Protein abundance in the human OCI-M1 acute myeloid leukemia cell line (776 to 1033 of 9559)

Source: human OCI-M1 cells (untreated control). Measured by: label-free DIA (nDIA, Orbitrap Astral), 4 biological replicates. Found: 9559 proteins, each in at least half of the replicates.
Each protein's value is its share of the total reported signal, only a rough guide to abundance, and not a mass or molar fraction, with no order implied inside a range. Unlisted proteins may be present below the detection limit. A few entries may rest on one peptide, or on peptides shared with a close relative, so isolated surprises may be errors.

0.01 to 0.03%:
gene name	description
ACOT13	Acyl-coenzyme A thioesterase 13
ACSL3	Fatty acid CoA ligase Acsl3
ACTR1A	Alpha-centractin
ADK	Adenosine kinase
AHCYL1	S-adenosylhomocysteine hydrolase-like protein 1
AHSA1	Activator of 90 kDa heat shock protein ATPase homolog 1
AIMP1	Aminoacyl tRNA synthase complex-interacting multifunctional protein 1
AKR1A1	Aldo-keto reductase family 1 member A1
ALDH18A1	Delta-1-pyrroline-5-carboxylate synthase
ANXA13	Annexin A13
ANXA5	Annexin A5
ANXA7	Annexin A7
AP2A1	AP-2 complex subunit alpha-1
AP2B1	AP-2 complex subunit beta
APEH	Acylamino-acid-releasing enzyme
ARHGDIB	Rho GDP-dissociation inhibitor 2
ARL1	ADP-ribosylation factor-like protein 1
ARL3	ADP-ribosylation factor-like protein 3
ARL8B	ADP-ribosylation factor-like protein 8B
ARPC3	Actin-related protein 2/3 complex subunit 3
ATP5F1D	ATP synthase F(1) complex subunit delta, mitochondrial
ATP5MF	ATP synthase F(0) complex subunit f, mitochondrial
ATP5MJ	ATP synthase F(0) complex subunit j, mitochondrial
ATP6V1B2	V-type proton ATPase subunit B, brain isoform
ATP6V1G2	V-type proton ATPase subunit G 2
B2M	Beta-2-microglobulin
BAG2	BAG family molecular chaperone regulator 2
BCCIP	BRCA2 and CDKN1A-interacting protein
BRIX1	Ribosome biogenesis protein BRX1 homolog
BZW1	eIF5-mimic protein 2
BZW2	eIF5-mimic protein 1
CAB39	Calcium-binding protein 39
CACNG6	Voltage-dependent calcium channel gamma-6 subunit
CAPNS1	Calpain small subunit 1
CAT	Catalase
CD44	CD44 antigen
CDC42	Cell division control protein 42 homolog
CDC5L	Cell division cycle 5-like protein
CDK2	Cyclin-dependent kinase 2
CHD4	Chromodomain-helicase-DNA-binding protein 4
CHMP4B	Charged multivesicular body protein 4b
CLNS1A	Methylosome subunit pICln
CMPK1	UMP-CMP kinase
CNN2	Calponin-2
COPB1	Coatomer subunit beta
COPG1	Coatomer subunit gamma-1
COPS8	COP9 signalosome complex subunit 8
COPZ1	Coatomer subunit zeta-1
CORO1B	Coronin-1B
CRIP1	Cysteine-rich protein 1
CTBP2	C-terminal-binding protein 2
CTSF	Cathepsin F
CUTA	Protein CutA
CYB5B	Cytochrome b5 type B
DAD1	Dolichyl-diphosphooligosaccharide--protein glycosyltransferase subunit DAD1
DCTPP1	dCTP pyrophosphatase 1
DDX1	ATP-dependent RNA helicase DDX1
DDX18	ATP-dependent RNA helicase DDX18
DLAT	Dihydrolipoyllysine-residue acetyltransferase component of pyruvate dehydrogenase complex, mitochondrial
DLD	Dihydrolipoyl dehydrogenase, mitochondrial
DLST	Dihydrolipoyllysine-residue succinyltransferase component of 2-oxoglutarate dehydrogenase complex, mitochondrial
DNAJA1	DnaJ homolog subfamily A member 1
DNAJC8	DnaJ homolog subfamily C member 8
DNAJC9	DnaJ homolog subfamily C member 9
DNM1L	Dynamin-1-like protein
DNM3	Dynamin-3
DNMT1	DNA (cytosine-5)-methyltransferase 1
DNPEP	Aspartyl aminopeptidase
DOCK5	Dedicator of cytokinesis protein 5
DPYSL2	Dihydropyrimidinase-related protein 2
DYNC1H1	Cytoplasmic dynein 1 heavy chain 1
ECI1	Enoyl-CoA delta isomerase 1, mitochondrial
EDF1	Endothelial differentiation-related factor 1
EFHD2	EF-hand domain-containing protein D2
EHD3	EH domain-containing protein 3
EIF1	Eukaryotic translation initiation factor 1
EIF2S2	Eukaryotic translation initiation factor 2 subunit 2
EIF3F	Eukaryotic translation initiation factor 3 subunit F
EIF4B	Eukaryotic translation initiation factor 4B
EIF4E	Eukaryotic translation initiation factor 4E
ELOB	Elongin-B
ELOC	Elongin-C
FADS2	Acyl-CoA 6-desaturase
FAM162A	Protein FAM162A
FAM98B	Protein FAM98B
FIS1	Mitochondrial fission 1 protein
FTH1	Ferritin heavy chain
FXR2	RNA-binding protein FXR2
GCN1	Stalled ribosome sensor GCN1
GET3	ATPase GET3
GGH	Gamma-glutamyl hydrolase
GLOD4	Glyoxalase domain-containing protein 4
GNAI2	Guanine nucleotide-binding protein G(i) subunit alpha-2
GNL3	Guanine nucleotide-binding protein-like 3
GOT1	Aspartate aminotransferase, cytoplasmic
GRHPR	Glyoxylate reductase/hydroxypyruvate reductase
GSPT1	Eukaryotic peptide chain release factor GTP-binding subunit ERF3A
GSR	Glutathione reductase, mitochondrial
H1-10	Histone H1.10
H2BC20P/H2BC19P	Putative histone H2B type 2-C
HADH	Hydroxyacyl-coenzyme A dehydrogenase, mitochondrial
HARS1	Histidine--tRNA ligase, cytoplasmic
HDLBP	Vigilin
HLA-B	HLA class I histocompatibility antigen, B alpha chain
HLA-C	HLA class I histocompatibility antigen, C alpha chain
HMGCS1	Hydroxymethylglutaryl-CoA synthase, cytoplasmic
HNRNPH3	Heterogeneous nuclear ribonucleoprotein H3
HPGD	15-hydroxyprostaglandin dehydrogenase [NAD(+)]
HSP90AB2P	Putative heat shock protein HSP 90-beta 2
HSPA6	Heat shock 70 kDa protein 6
IFITM3	Interferon-induced transmembrane protein 3
IMMT	MICOS complex subunit MIC60
IPO4	Importin-4
IPO9	Importin-9
ISOC1	Isochorismatase domain-containing protein 1
ISYNA1	Inositol-3-phosphate synthase 1
JPT2	Jupiter microtubule associated homolog 2
KRR1	KRR1 small subunit processome component homolog
LAMTOR3	Ragulator complex protein LAMTOR3
LARP1	La-related protein 1
LBR	Delta(14)-sterol reductase LBR
LMAN1	Protein ERGIC-53
LRRC47	Leucine-rich repeat-containing protein 47
MAPK1	Mitogen-activated protein kinase 1
MBOAT7	Membrane-bound acylglycerophosphatidylinositol O-acyltransferase MBOAT7
MCTS1	Malignant T-cell-amplified sequence 1
MOB1B	MOB kinase activator 1B
MPDU1	Mannose-P-dolichol utilization defect 1 protein
MSH6	DNA mismatch repair protein Msh6
MTREX	Exosome RNA helicase MTR4
MYDGF	Myeloid-derived growth factor
NAA50	N-alpha-acetyltransferase 50
NAPA	Alpha-soluble NSF attachment protein
NDUFA8	NADH dehydrogenase [ubiquinone] 1 alpha subcomplex subunit 8
NDUFAB1	Acyl carrier protein, mitochondrial
NDUFS3	NADH dehydrogenase [ubiquinone] iron-sulfur protein 3, mitochondrial
NDUFV2	NADH dehydrogenase [ubiquinone] flavoprotein 2, mitochondrial
NIPSNAP1	Protein NipSnap homolog 1
NIT2	Omega-amidase NIT2
NMT1	Glycylpeptide N-tetradecanoyltransferase 1
NOC2L	Nucleolar complex protein 2 homolog
NRDC	Nardilysin
NSDHL	Sterol-4-alpha-carboxylate 3-dehydrogenase, decarboxylating
NSFL1C	NSFL1 cofactor p47
NUDC	Nuclear migration protein nudC
NUDCD1	NudC domain-containing protein 1
NUP93	Nuclear pore complex protein Nup93
P4HA1	Prolyl 4-hydroxylase subunit alpha-1
PDCD4	Programmed cell death protein 4
PDHA1	Pyruvate dehydrogenase E1 component subunit alpha, somatic form, mitochondrial
PEPD	Xaa-Pro dipeptidase
PFAS	Phosphoribosylformylglycinamidine synthase
PGRMC2	Membrane-associated progesterone receptor component 2
PHYHIP	Phytanoyl-CoA hydroxylase-interacting protein
PICALM	Phosphatidylinositol-binding clathrin assembly protein
PIN1	Peptidyl-prolyl cis-trans isomerase NIMA-interacting 1
PNPT1	Polyribonucleotide nucleotidyltransferase 1, mitochondrial
PPAT	Amidophosphoribosyltransferase
PPID	Peptidyl-prolyl cis-trans isomerase D
PPME1	Protein phosphatase methylesterase 1
PPP2R2A	Serine/threonine-protein phosphatase 2A 55 kDa regulatory subunit B alpha isoform
PRKACB	cAMP-dependent protein kinase catalytic subunit beta
PRPF6	Pre-mRNA-processing factor 6
PRPS2	Ribose-phosphate pyrophosphokinase 2
PSMA2	Proteasome subunit alpha type-2
PSMD12	26S proteasome non-ATPase regulatory subunit 12
PSMD4	26S proteasome non-ATPase regulatory subunit 4
PSMD5	26S proteasome non-ATPase regulatory subunit 5
PSMD6	26S proteasome non-ATPase regulatory subunit 6
PSMF1	Proteasome inhibitor PI31 subunit
PSMG1	Proteasome assembly chaperone 1
PTPN6	Tyrosine-protein phosphatase non-receptor type 6
PYCR1	Pyrroline-5-carboxylate reductase 1, mitochondrial
QARS1	Glutamine--tRNA ligase
RAB14	Ras-related protein Rab-14
RAB18	Ras-related protein Rab-18
RAB35	Ras-related protein Rab-35
RAC1	Ras-related C3 botulinum toxin substrate 1
RAD23A	UV excision repair protein RAD23 homolog A
RALY	RNA-binding protein Raly
RANGAP1	Ran GTPase-activating protein 1
RBM14	RNA-binding protein 14
RBM39	RNA-binding protein 39
RBM8A	RNA-binding protein 8A
RCN1	Reticulocalbin-1
REXO2	Oligoribonuclease, mitochondrial
RPA1	Replication protein A 70 kDa DNA-binding subunit
RPL7L1	Ribosomal protein uL30-like
RRM1	Ribonucleoside-diphosphate reductase large subunit
RRM2	Ribonucleoside-diphosphate reductase subunit M2
RRP12	RRP12-like protein
RTCB	RNA-splicing ligase RtcB homolog
RTRAF	RNA transcription, translation and transport factor protein
SAFB2	Scaffold attachment factor B2
SCAMP3	Secretory carrier-associated membrane protein 3
SDHA	Succinate dehydrogenase [ubiquinone] flavoprotein subunit, mitochondrial
SDHB	Succinate dehydrogenase [ubiquinone] iron-sulfur subunit, mitochondrial
SEPTIN11	Septin-11
SEPTIN9	Septin-9
SET	Protein SET
SF1	Splicing factor 1
SFXN1	Sideroflexin-1
SLC25A1	Tricarboxylate transport protein, mitochondrial
SLC25A11	Mitochondrial 2-oxoglutarate/malate carrier protein
SLC25A13	Electrogenic aspartate/glutamate antiporter SLC25A13, mitochondrial
SLC25A4	ADP/ATP translocase 1
SLC2A1	Solute carrier family 2, facilitated glucose transporter member 1
SMARCA5	SWI/SNF-related matrix-associated actin-dependent regulator of chromatin subfamily A member 5
SNAP91	Clathrin coat assembly protein AP180
SNCA	Alpha-synuclein
SNRNP200	U5 small nuclear ribonucleoprotein 200 kDa helicase
SNRNP70	U1 small nuclear ribonucleoprotein 70 kDa
SOD2	Superoxide dismutase [Mn], mitochondrial
SORD	Sorbitol dehydrogenase
SQSTM1	Sequestosome-1
STK24	Serine/threonine-protein kinase 24
SUGT1	Protein SGT1 homolog
SYNE1	Nesprin-1
SYNGR2	Synaptogyrin-2
TAP1	Antigen peptide transporter 1
TARS3	Threonine--tRNA ligase 2, cytoplasmic
TBCA	Tubulin-specific chaperone A
TBCB	Tubulin-folding cofactor B
TBL3	Transducin beta-like protein 3
TCEA1	Transcription elongation factor A protein 1
TECR	Very-long-chain enoyl-CoA reductase
TFAM	Transcription factor A, mitochondrial
THOC6	THO complex subunit 6
THRAP3	Thyroid hormone receptor-associated protein 3
TIA1	Cytotoxic granule associated RNA binding protein TIA1
TIAL1	Nucleolysin TIAR
TIMM13	Mitochondrial import inner membrane translocase subunit Tim13
TMED10	Transmembrane emp24 domain-containing protein 10
TMEM126A	Transmembrane protein 126A
TMSB10	Thymosin beta-10
TOP2B	DNA topoisomerase 2-beta
TRIM25	E3 ubiquitin/ISG15 ligase TRIM25
TRIP13	Pachytene checkpoint protein 2 homolog
TSN	Translin
TWF2	Twinfilin-2
TXNRD1	Thioredoxin reductase 1, cytoplasmic
U2AF1	Splicing factor U2AF 35 kDa subunit
UBA2	SUMO-activating enzyme subunit 2
UBAP2L	Ubiquitin-associated protein 2-like
UBQLN4	Ubiquilin-4
UFM1	Ubiquitin-fold modifier 1
UGDH	UDP-glucose 6-dehydrogenase
UGP2	UTP--glucose-1-phosphate uridylyltransferase
UMPS	Uridine 5'-monophosphate synthase
UQCRFS1P1	Putative cytochrome b-c1 complex subunit Rieske-like protein 1
USO1	General vesicular transport factor p115
VAMP3	Vesicle-associated membrane protein 3
VPS26A	Vacuolar protein sorting-associated protein 26A
WDR43	WD repeat-containing protein 43
XPNPEP1	Xaa-Pro aminopeptidase 1
XPO5	Exportin-5
XRN2	5'-3' exoribonuclease 2
YBX3	Y-box-binding protein 3